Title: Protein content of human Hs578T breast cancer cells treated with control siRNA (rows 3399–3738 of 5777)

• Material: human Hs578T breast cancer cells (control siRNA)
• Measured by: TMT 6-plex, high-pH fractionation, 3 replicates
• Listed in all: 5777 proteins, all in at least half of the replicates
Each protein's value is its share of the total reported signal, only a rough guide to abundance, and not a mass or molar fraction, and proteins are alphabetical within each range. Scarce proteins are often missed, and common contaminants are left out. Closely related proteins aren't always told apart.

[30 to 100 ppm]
Gene	Accession
ABCA2	A0A087WXK5
ACTR8	Q9H981
AHR	P35869
AKT1S1	Q96B36
AMPH	P49418
ARID1B	Q8NFD5
ASF1A	Q9Y294
ATF2	P15336
ATP5F1E	P56381
ATPAF2	Q8N5M1
BAK1	Q16611
BCL7B	Q9BQE9
BTAF1	O14981
C19orf25	Q9UFG5
C19orf47	Q8N9M1
C2CD2	Q9Y426
C2CD2L	O14523
C5orf24	Q7Z6I8
CCNK	O75909
CCS	O14618
CCZ1B	P86790
CD46	P15529
CDIPT	B3KY94
CDR2L	Q86X02
CEBPB	P17676
CERS6	Q6ZMG9
CHMP3	Q9Y3E7
COIL	P38432
COPS6	Q7L5N1
CUL7	Q14999
CWF19L1	Q69YN2
DAB2IP	Q5VWQ8
DAGLB	Q8NCG7
DAPK3	O43293
DFFA	O00273
DNAJB6	O75190
DNASE1L1	P49184
DPY19L4	Q7Z388
DPYSL4	O14531
DRG2	P55039
DUSP3	P51452
ECM1	Q16610
ELMOD2	Q8IZ81
ELP2	Q6IA86
ERBIN	Q96RT1
EXOSC4	Q9NPD3
EXT2	Q93063
FAM114A2	Q9NRY5
FAM50A	Q14320
FAM73A	F8W7S1
FASTKD2	Q9NYY8
FHOD1	Q9Y613
FOXC2	Q99958
GCAT	O75600
GCLC	P48506
GGT7	Q9UJ14
GLT8D1	Q68CQ7
GLYR1	Q49A26
GPKOW	Q92917
GTF2F1	P35269
GTF3C3	Q9Y5Q9
HELZ2	Q9BYK8
HOMER3	Q9NSC5
HSPE1-MOB4	S4R3N1
HTRA1	Q92743
IFT20	Q8IY31
INO80	Q9ULG1
IRF2BP2	Q7Z5L9
JAG1	P78504
KCNN4	O15554
KLC4	Q9NSK0
LARP4	Q71RC2
LTBP1	Q14766
MAP7D3	Q8IWC1
MEPCE	Q7L2J0
MET	P08581
MGME1	Q9BQP7
MLYCD	O95822
MMS19	Q96T76
MRPL14	Q6P1L8
MRPL30	Q8TCC3
MT1G	P13640
MUL1	Q969V5
MVD	P53602
NAA25	Q14CX7
NBN	O60934
NCBP2AS2	Q69YL0
NDUFB8	O95169
NFIB	Q5VW26
NSRP1	Q9H0G5
NTM	Q9P121
OSBPL11	Q9BXB4
OSBPL1A	Q9BXW6
OXNAD1	C9JLB7
PAPOLA	P51003
PBDC1	Q9BVG4
PCDHGC3	Q9UN70
PDGFRA	P16234
PDS5A	Q29RF7
PFDN4	E9PQY2
PIK3C2A	O00443
PIP4P2	Q8N4L2
PLAT	P00750
PLCB4	Q15147
PLEKHO2	Q8TD55
PNKD	Q8N490
PNP	P00491
POLR3B	Q9NW08
QPCTL	Q9NXS2
RAB22A	Q9UL26
RAB27A	P51159
RANBP9	Q96S59
RAVER1	E9PAU2
REEP4	Q9H6H4
RICTOR	Q6R327
RND3	P61587
RRAGA	Q7L523
RUNX2	Q13950
SDC1	P18827
SDF2	Q99470
SELENOM	Q8WWX9
SGPP1	Q9BX95
SHFL	Q9NUL5
SLC30A9	Q6PML9
SLC38A2	Q96QD8
SLC6A6	A0A087WY96
SLU7	O95391
SMAD4	Q13485
SMAP2	Q8WU79
SNX25	Q9H3E2
STK11IP	Q8N1F8
SZRD1	Q7Z422
TAX1BP1	B8ZZD4
TELO2	Q9Y4R8
THOC3	Q96J01
TIMM10	P62072
TNFRSF10B	O14763
TOR3A	Q9H497
TP53RK	Q96S44
TPMT	P51580
TTI1	O43156
TXN2	Q99757
UBAC2	Q8NBM4
UBFD1	O14562
UBP1	Q9NZI7
UBR5	O95071
UNC5B	Q8IZJ1
VPS16	Q9H269
VPS18	Q9P253
WTAP	Q15007
YIPF5	Q969M3
ZBTB40	Q9NUA8
ZC3H7A	Q8IWR0
ZMYM4	Q5VZL5
ZNF148	Q9UQR1
ZZEF1	O43149

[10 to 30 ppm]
Symbol	Accession
ABCC5	O15440
ABHD11	Q8NFV4
ABHD6	Q9BV23
ACP2	P11117
ACYP1	G3V2U7
AGO3	Q9H9G7
ALKBH5	Q6P6C2
ANK2	Q01484
AP1AR	Q63HQ0
APOBEC3C	Q9NRW3
ASPM	Q8IZT6
ATP7A	Q04656
B3GALT6	Q96L58
B3GAT3	O94766
BAZ1A	Q9NRL2
BBX	Q8WY36
BCL2L1	Q07817
BET1L	Q9NYM9
BIRC6	Q9NR09
BROX	Q5VW32
C11orf68	Q9H3H3
CAMLG	P49069
CASP4	P49662
CCDC127	Q96BQ5
CCDC59	Q9P031
CEP97	Q8IW35
CGGBP1	Q9UFW8
CKLF	Q9UBR5
CLK3	P49761
COASY	Q13057
COMMD2	Q86X83
COMMD8	Q9NX08
COPZ2	Q9P299
COQ9	O75208
COX17	Q14061
COX20	Q5RI15
CPQ	A0A087WYY1
CPSF4	O95639
CROCC	Q5TZA2
CSNK1E	P49674
CSNK1G1	U3KQB3
CTH	P32929
CUL4A	Q13619
CZIB	Q9NWV4
DCAF1	Q9Y4B6
DCUN1D3	Q8IWE4
DDX49	Q9Y6V7
DDX51	Q8N8A6
DGLUCY	Q7Z3D6
DHX33	Q9H6R0
DHX8	Q14562
DIP2A	Q14689
DNAJC2	Q99543
DNAJC21	Q5F1R6
DPM3	Q9P2X0
DTX3L	Q8TDB6
DYNLT1	P63172
ERGIC2	A0A087WU02
EXOSC2	Q13868
FCF1	Q9Y324
FNTA	P49354
FRMD4A	Q9P2Q2
GEMIN4	P57678
GJA1	P17302
GLRX	P35754
GOSR2	E7EQ34
GPATCH8	Q9UKJ3
GTF2A2	P52657
GTPBP2	Q9BX10
HMGB3	O15347
HSPA14	Q0VDF9
ICMT	O60725
IFRD1	O00458
INCENP	Q9NQS7
INPP5A	Q14642
IRF2BP1	Q8IU81
ITPRIPL2	Q3MIP1
JCAD	Q9P266
KCTD12	Q96CX2
KIAA0319L	Q8IZA0
KIRREL1	Q96J84
L2HGDH	Q9H9P8
LAMTOR3	Q9UHA4
LRCH3	Q96II8
LRCH4	O75427
LSM2	Q9Y333
MARCHF5	Q9NX47
MARK2	Q7KZI7
MBD1	Q9UIS9
MBLAC2	Q68D91
METTL3	Q86U44
MPC2	O95563
MPDZ	O75970
MPV17L2	Q567V2
MPZL1	O95297
MRPL10	Q7Z7H8
NABP2	Q9BQ15
NAGA	P17050
NCBP2	P52298
NCDN	Q9UBB6
NCOR2	Q9Y618
NDUFAF7	Q7L592
NDUFB4	O95168
NDUFB7	P17568
NDUFS5	O43920
NFKB1	P19838
NHSL3	Q9P206
NOA1	Q8NC60
NOP9	Q86U38
NOSIP	Q9Y314
NR2C2	P49116
NTN4	Q9HB63
PAK1	Q13153
PANK4	Q9NVE7
PGAP1	Q75T13
PHLDA1	Q8WV24
PIP4K2A	P48426
PISD	Q9UG56
PLA2G15	Q8NCC3
PLP2	Q04941
PMM2	O15305
POLD2	A0A087WWF6
POLR2D	O15514
PPM1A	P35813
PRC1	O43663
PRKCD	Q05655
PRKRIP1	Q9H875
PSMG1	O95456
PSMG2	Q969U7
PTPN13	Q12923
PTPRJ	A0A087WVC6
PXN	P49023
RAB2B	Q8WUD1
RAF1	P04049
RBM6	P78332
RBMS1	P29558
RETREG2	Q8NC44
RIMOC1	A6NDU8
RIPOR1	Q6ZS17
RPP38	P78345
RPS19BP1	Q86WX3
RRM1	P23921
RTF1	Q92541
RUNX1	Q01196
S100A16	Q96FQ6
SAR1B	Q9Y6B6
SCARA3	Q6AZY7
SEC22A	Q96IW7
SF3B5	Q9BWJ5
SGSH	P51688
SLC22A23	C9J4Z0
SLC41A3	Q96GZ6
SMC5	Q8IY18
SMNDC1	O75940
SPG21	Q9NZD8
STARD3NL	O95772
STRIP1	Q5VSL9
SUMO2	P61956
SURF1	Q15526
SYNGR2	O43760
TACO1	Q9BSH4
TBC1D10B	Q4KMP7
TBC1D5	Q92609
TBCC	Q15814
TCF25	Q9BQ70
TFCP2	Q12800
THNSL1	Q8IYQ7
TIMM8A	O60220
TMPPE	Q6ZT21
TNFRSF21	O75509
TPP1	O14773
TRABD	J3KPT4
TRUB1	Q8WWH5
TTC13	Q8NBP0
TUBG1	P23258
TVP23C	Q96ET8
UBE2G2	P60604
UQCC1	Q9NVA1
VARS2	Q5ST30
VMA12	Q8N511
WDR4	P57081
WDR7	Q9Y4E6
WIPI2	Q9Y4P8
ZBTB11	O95625